Title: Krt16 (Keratin, type I cytoskeletal 16), Mus musculus

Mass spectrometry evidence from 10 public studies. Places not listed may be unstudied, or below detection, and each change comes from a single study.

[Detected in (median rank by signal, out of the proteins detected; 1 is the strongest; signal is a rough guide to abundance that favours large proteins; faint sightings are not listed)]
saliva [rank 13 of 2700 (1 study)]
tear fluid [rank 29 of 1100 (1 study)]
skin [rank 64 of 2700 (3 studies, 16 to 2700)]
oral lavage [rank 29 of 200 (1 study)]
forepaw [rank 460 of 3500 (1 study)]
back skin [rank 630 of 3600 (1 study)]
back skin dermis [rank 510 of 1900 (1 study)]
ear dermis [rank 700 of 2000 (1 study)]

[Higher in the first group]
RDEB vs wild type, 3-4 weeks old [forepaws of mice]: 5.6× (n=3)
RDEB vs wild type, 10 weeks old [forepaws of mice]: 6.2× (n=3)
14-week-old vs 4-week-old females [paw skin (dermis and epidermis) of C57BL/6J mice]: 2.8× (n=4)
imiquimod with vehicle gel vs vehicle gel only [back skin of adult mice]: 30× (n=6)
4 weeks vs 1 week of age [spleen of C57BL/6J mice]: 2.4× (n=10)